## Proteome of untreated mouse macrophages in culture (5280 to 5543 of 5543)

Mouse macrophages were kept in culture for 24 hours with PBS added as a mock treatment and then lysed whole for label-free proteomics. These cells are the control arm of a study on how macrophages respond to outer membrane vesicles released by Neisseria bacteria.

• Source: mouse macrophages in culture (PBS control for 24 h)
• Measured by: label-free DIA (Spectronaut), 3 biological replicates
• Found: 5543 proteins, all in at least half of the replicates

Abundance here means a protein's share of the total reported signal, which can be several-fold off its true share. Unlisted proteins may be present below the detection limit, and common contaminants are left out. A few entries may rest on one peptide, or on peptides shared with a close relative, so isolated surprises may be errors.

| rank | gene | abundance (ppm) | seen in |
| --- | --- | --- | --- |
| 5280 | Fsaf1 | 2.1 | 3/3 |
| 5281 | Ipo13 | 2.1 | 3/3 |
| 5282 | Arhgap31 | 2 | 3/3 |
| 5283 | Runx2 | 2 | 3/3 |
| 5284 | Sik3 | 2 | 3/3 |
| 5285 | Cks1b | 2 | 3/3 |
| 5286 | Ormdl3 | 2 | 3/3 |
| 5287 | Trit1 | 2 | 3/3 |
| 5288 | Foxk2 | 2 | 3/3 |
| 5289 | Vezt | 2 | 3/3 |
| 5290 | Rell1 | 2 | 3/3 |
| 5291 | Fam234b | 2 | 3/3 |
| 5292 | Srfbp1 | 2 | 3/3 |
| 5293 | Agmo | 2 | 3/3 |
| 5294 | Custos | 2 | 3/3 |
| 5295 | Pik3r2 | 2 | 3/3 |
| 5296 | Atg16l1 | 2 | 3/3 |
| 5297 | Sec14l1 | 2 | 3/3 |
| 5298 | Mettl21A | 2 | 3/3 |
| 5299 | Smad1/Smad5 | 1.9 | 3/3 |
| 5300 | Slc25a16 | 1.9 | 3/3 |
| 5301 | Trafd1 | 1.9 | 3/3 |
| 5302 | Igsf8 | 1.9 | 3/3 |
| 5303 | Golga1 | 1.9 | 3/3 |
| 5304 | Rmdn2 | 1.9 | 3/3 |
| 5305 | Thnsl2 | 1.9 | 3/3 |
| 5306 | Inpp4a | 1.9 | 3/3 |
| 5307 | Rmnd1 | 1.8 | 3/3 |
| 5308 | Brd7 | 1.8 | 3/3 |
| 5309 | Arl4c | 1.8 | 3/3 |
| 5310 | Phf10 | 1.8 | 3/3 |
| 5311 | Nfya | 1.8 | 3/3 |
| 5312 | Tusc2 | 1.8 | 3/3 |
| 5313 | Gramd1a | 1.8 | 3/3 |
| 5314 | Fv1 | 1.8 | 3/3 |
| 5315 | Mastl | 1.8 | 3/3 |
| 5316 | Notch1 | 1.8 | 3/3 |
| 5317 | Hmg20b | 1.8 | 3/3 |
| 5318 | Plpp3 | 1.8 | 3/3 |
| 5319 | Camkk2 | 1.8 | 3/3 |
| 5320 | Polr2k | 1.8 | 3/3 |
| 5321 | Fam193a | 1.7 | 3/3 |
| 5322 | Ap3s2 | 1.7 | 3/3 |
| 5323 | Natd1 | 1.7 | 3/3 |
| 5324 | Ckap2 | 1.7 | 3/3 |
| 5325 | Med6 | 1.7 | 3/3 |
| 5326 | Tmcc1 | 1.7 | 3/3 |
| 5327 | Mcub | 1.7 | 3/3 |
| 5328 | Spout1 | 1.7 | 3/3 |
| 5329 | Fbln1 | 1.7 | 3/3 |
| 5330 | Ammecr1l | 1.7 | 3/3 |
| 5331 | Trmu | 1.7 | 3/3 |
| 5332 | Mrps11 | 1.7 | 3/3 |
| 5333 | Fbxw8 | 1.7 | 3/3 |
| 5334 | Map3k4 | 1.7 | 3/3 |
| 5335 | Fam89b | 1.6 | 3/3 |
| 5336 | Q8C3W1 | 1.6 | 3/3 |
| 5337 | Wwox | 1.6 | 3/3 |
| 5338 | Slc25a19 | 1.6 | 3/3 |
| 5339 | Ddx28 | 1.6 | 3/3 |
| 5340 | Cfap418 | 1.6 | 3/3 |
| 5341 | Ccdc97 | 1.6 | 3/3 |
| 5342 | Ca13 | 1.6 | 3/3 |
| 5343 | Ankrd52 | 1.6 | 3/3 |
| 5344 | Nacc1/Nacc2 | 1.6 | 3/3 |
| 5345 | Col1a2 | 1.6 | 3/3 |
| 5346 | Rab4a | 1.6 | 3/3 |
| 5347 | Ehbp1 | 1.6 | 3/3 |
| 5348 | Slc7a8 | 1.6 | 3/3 |
| 5349 | Rhbdd3 | 1.5 | 3/3 |
| 5350 | Pex10 | 1.5 | 3/3 |
| 5351 | Rc3h1 | 1.5 | 3/3 |
| 5352 | Micall1 | 1.5 | 3/3 |
| 5353 | Adgre5 | 1.5 | 3/3 |
| 5354 | Mphosph8 | 1.5 | 3/3 |
| 5355 | Dyrk1a | 1.5 | 3/3 |
| 5356 | Mtres1 | 1.5 | 3/3 |
| 5357 | Ints9 | 1.5 | 3/3 |
| 5358 | Pigw | 1.5 | 3/3 |
| 5359 | Ggps1 | 1.5 | 3/3 |
| 5360 | Diaph3 | 1.5 | 3/3 |
| 5361 | Ormdl1 | 1.4 | 3/3 |
| 5362 | Nanp | 1.4 | 3/3 |
| 5363 | Eef2kmt | 1.4 | 3/3 |
| 5364 | Acot1 | 1.4 | 3/3 |
| 5365 | Ect2 | 1.4 | 3/3 |
| 5366 | Serpinf1 | 1.4 | 3/3 |
| 5367 | Tti1 | 1.4 | 3/3 |
| 5368 | H2ac20/Hist2h2aa1 | 1.4 | 3/3 |
| 5369 | Homer1 | 1.4 | 3/3 |
| 5370 | Wipi1 | 1.4 | 3/3 |
| 5371 | Timeless | 1.4 | 3/3 |
| 5372 | Angel2 | 1.4 | 3/3 |
| 5373 | Mapk10 | 1.4 | 3/3 |
| 5374 | Sgk3/Sgk2 | 1.4 | 3/3 |
| 5375 | Glrx2 | 1.3 | 3/3 |
| 5376 | Kifc3 | 1.3 | 3/3 |
| 5377 | Pdcd2 | 1.3 | 3/3 |
| 5378 | Raet1e | 1.3 | 3/3 |
| 5379 | Tcp11l2 | 1.3 | 3/3 |
| 5380 | Ncaph2 | 1.3 | 3/3 |
| 5381 | Mrpl54 | 1.3 | 3/3 |
| 5382 | Gtf3c6 | 1.3 | 3/3 |
| 5383 | Sin3b | 1.3 | 3/3 |
| 5384 | Nfx1 | 1.3 | 3/3 |
| 5385 | Znf512 | 1.3 | 3/3 |
| 5386 | Ap4e1 | 1.3 | 3/3 |
| 5387 | Hycc2 | 1.3 | 3/3 |
| 5388 | Cradd | 1.3 | 3/3 |
| 5389 | Abl1/Abl2 | 1.3 | 3/3 |
| 5390 | Rpp38 | 1.3 | 3/3 |
| 5391 | Slc15a4 | 1.3 | 3/3 |
| 5392 | Trnau1ap | 1.3 | 3/3 |
| 5393 | Apobec3 | 1.3 | 3/3 |
| 5394 | Septin4 | 1.2 | 3/3 |
| 5395 | Znf281 | 1.2 | 3/3 |
| 5396 | Nudt1 | 1.2 | 3/3 |
| 5397 | Nsmce3 | 1.2 | 3/3 |
| 5398 | Ints15 | 1.2 | 3/3 |
| 5399 | Crbn | 1.2 | 3/3 |
| 5400 | Gabarapl1 | 1.2 | 3/3 |
| 5401 | Enpp4 | 1.2 | 3/3 |
| 5402 | Ercc3 | 1.2 | 3/3 |
| 5403 | Whr1 | 1.2 | 3/3 |
| 5404 | Tmem161a | 1.2 | 3/3 |
| 5405 | Prnp | 1.2 | 3/3 |
| 5406 | Zfand2b | 1.2 | 3/3 |
| 5407 | Camsap1 | 1.2 | 3/3 |
| 5408 | Mtmr3 | 1.2 | 3/3 |
| 5409 | Hmg20a | 1.1 | 3/3 |
| 5410 | Arb2a | 1.1 | 3/3 |
| 5411 | Dvl3 | 1.1 | 3/3 |
| 5412 | Ogfod3 | 1.1 | 3/3 |
| 5413 | Uvrag | 1.1 | 3/3 |
| 5414 | Rab5if | 1.1 | 3/3 |
| 5415 | Cnot11 | 1.1 | 3/3 |
| 5416 | Aplp2 | 1.1 | 3/3 |
| 5417 | Pf4 | 1.1 | 3/3 |
| 5418 | Pyroxd1 | 1.1 | 3/3 |
| 5419 | Usp38 | 1.1 | 3/3 |
| 5420 | Smim15 | 1.1 | 3/3 |
| 5421 | Mief1 | 1.1 | 3/3 |
| 5422 | Yif1a | 1.1 | 3/3 |
| 5423 | Hdac4 | 1.1 | 3/3 |
| 5424 | Dcun1d3 | 1.1 | 3/3 |
| 5425 | Taf5l | 1.1 | 3/3 |
| 5426 | Gab2 | 1 | 3/3 |
| 5427 | Ggact | 1 | 3/3 |
| 5428 | Tmub2 | 1 | 3/3 |
| 5429 | Nfkbia | 1 | 3/3 |
| 5430 | Aph1a | 1 | 3/3 |
| 5431 | Otud5 | 1 | 3/3 |
| 5432 | Dhx40 | 1 | 3/3 |
| 5433 | Tada3 | 1 | 3/3 |
| 5434 | N4bp2l1 | 1 | 3/3 |
| 5435 | Smg7 | 0.99 | 3/3 |
| 5436 | Tbp | 0.99 | 3/3 |
| 5437 | Znf330 | 0.97 | 3/3 |
| 5438 | Tcn2 | 0.96 | 3/3 |
| 5439 | Pex12 | 0.96 | 3/3 |
| 5440 | Slc35a3 | 0.93 | 3/3 |
| 5441 | Gipc2 | 0.92 | 3/3 |
| 5442 | Mapk7 | 0.92 | 3/3 |
| 5443 | Depdc7 | 0.92 | 3/3 |
| 5444 | Sdhaf4 | 0.91 | 3/3 |
| 5445 | Rab2b | 0.91 | 3/3 |
| 5446 | Sdr42e1 | 0.91 | 3/3 |
| 5447 | Pyurf | 0.91 | 3/3 |
| 5448 | Wiz | 0.91 | 3/3 |
| 5449 | Ncoa3 | 0.9 | 3/3 |
| 5450 | Slc38a2 | 0.88 | 3/3 |
| 5451 | Stk38l | 0.87 | 3/3 |
| 5452 | Urgcp | 0.87 | 3/3 |
| 5453 | Q8K207 | 0.84 | 3/3 |
| 5454 | Gpatch8 | 0.83 | 3/3 |
| 5455 | Bloc1s6 | 0.81 | 3/3 |
| 5456 | Arl6ip4 | 0.81 | 3/3 |
| 5457 | Aamdc | 0.8 | 3/3 |
| 5458 | Dnajb9 | 0.8 | 3/3 |
| 5459 | Gramd4 | 0.79 | 3/3 |
| 5460 | Brms1l | 0.78 | 3/3 |
| 5461 | Slc38a9 | 0.76 | 3/3 |
| 5462 | Smc6 | 0.73 | 3/3 |
| 5463 | Meaf6 | 0.72 | 3/3 |
| 5464 | Cmip | 0.72 | 3/3 |
| 5465 | Dph6 | 0.71 | 3/3 |
| 5466 | Rbms2 | 0.71 | 3/3 |
| 5467 | Spp2 | 0.71 | 3/3 |
| 5468 | Sdc3 | 0.69 | 3/3 |
| 5469 | Col6a5 | 0.69 | 3/3 |
| 5470 | Speg | 0.69 | 3/3 |
| 5471 | Tmem9 | 0.67 | 3/3 |
| 5472 | Rab3ip | 0.67 | 3/3 |
| 5473 | Dtd1 | 0.66 | 3/3 |
| 5474 | Tm2d2 | 0.65 | 3/3 |
| 5475 | Rnf5 | 0.64 | 3/3 |
| 5476 | Polr3e | 0.64 | 3/3 |
| 5477 | Fam118b | 0.64 | 3/3 |
| 5478 | Ecd | 0.63 | 3/3 |
| 5479 | Mitd1 | 0.63 | 3/3 |
| 5480 | Rictor | 0.62 | 3/3 |
| 5481 | Sdc4 | 0.61 | 3/3 |
| 5482 | Ahdc1 | 0.6 | 3/3 |
| 5483 | Casc3 | 0.59 | 3/3 |
| 5484 | Top3a | 0.59 | 3/3 |
| 5485 | Gins1 | 0.59 | 3/3 |
| 5486 | Armt1 | 0.57 | 3/3 |
| 5487 | Txndc11 | 0.55 | 3/3 |
| 5488 | Tulp3 | 0.55 | 3/3 |
| 5489 | Dhx32 | 0.55 | 3/3 |
| 5490 | Pgghg | 0.54 | 3/3 |
| 5491 | Trim16 | 0.54 | 3/3 |
| 5492 | Dhrs11 | 0.53 | 3/3 |
| 5493 | Ssr2 | 0.52 | 3/3 |
| 5494 | Dmac2 | 0.52 | 3/3 |
| 5495 | Tmem223 | 0.51 | 3/3 |
| 5496 | Setd2 | 0.51 | 3/3 |
| 5497 | Fcgr4 | 0.5 | 3/3 |
| 5498 | Q8R3Y5 | 0.5 | 3/3 |
| 5499 | Tnk2 | 0.5 | 3/3 |
| 5500 | Pphln1 | 0.49 | 3/3 |
| 5501 | mt-Co3 | 0.48 | 3/3 |
| 5502 | Trim34a | 0.47 | 3/3 |
| 5503 | Znf800 | 0.47 | 3/3 |
| 5504 | Srr | 0.47 | 3/3 |
| 5505 | Sike1 | 0.46 | 3/3 |
| 5506 | Orc4 | 0.46 | 3/3 |
| 5507 | Tubb4a | 0.45 | 3/3 |
| 5508 | Bud13 | 0.45 | 3/3 |
| 5509 | Q91WD4 | 0.45 | 3/3 |
| 5510 | Zfyve26 | 0.45 | 2/3 |
| 5511 | Etnk1 | 0.45 | 3/3 |
| 5512 | Svbp | 0.44 | 3/3 |
| 5513 | Ctu1 | 0.43 | 3/3 |
| 5514 | Tpst1 | 0.42 | 3/3 |
| 5515 | Fra10ac1 | 0.4 | 3/3 |
| 5516 | Ptges | 0.4 | 3/3 |
| 5517 | Sik2 | 0.39 | 3/3 |
| 5518 | Pnisr | 0.39 | 3/3 |
| 5519 | Tgtp2/Tgtp1 | 0.37 | 3/3 |
| 5520 | Gas7 | 0.36 | 3/3 |
| 5521 | Serpinb2 | 0.36 | 3/3 |
| 5522 | Pttg1 | 0.34 | 3/3 |
| 5523 | Q922M7 | 0.33 | 3/3 |
| 5524 | Nfkbib | 0.32 | 3/3 |
| 5525 | Mrpl33 | 0.31 | 3/3 |
| 5526 | Serf2 | 0.3 | 3/3 |
| 5527 | Lrrk1 | 0.29 | 3/3 |
| 5528 | Adprm | 0.28 | 3/3 |
| 5529 | Nherf2 | 0.28 | 3/3 |
| 5530 | Cox7b | 0.28 | 3/3 |
| 5531 | Pfkfb2 | 0.28 | 3/3 |
| 5532 | Relb | 0.27 | 3/3 |
| 5533 | Gorab | 0.27 | 3/3 |
| 5534 | Timm21 | 0.27 | 3/3 |
| 5535 | Kdelr1/Kdelr2 | 0.26 | 3/3 |
| 5536 | Cpeb3/Cpeb2 | 0.25 | 3/3 |
| 5537 | Tlk2 | 0.18 | 3/3 |
| 5538 | Fkbp7 | 0.18 | 3/3 |
| 5539 | Fosl2 | 0.17 | 3/3 |
| 5540 | Rc3h2 | 0.1 | 3/3 |
| 5541 | Itpkc | 0.094 | 3/3 |
| 5542 | Tmco3 | 0.087 | 3/3 |
| 5543 | Trank1 | 0.063 | 3/3 |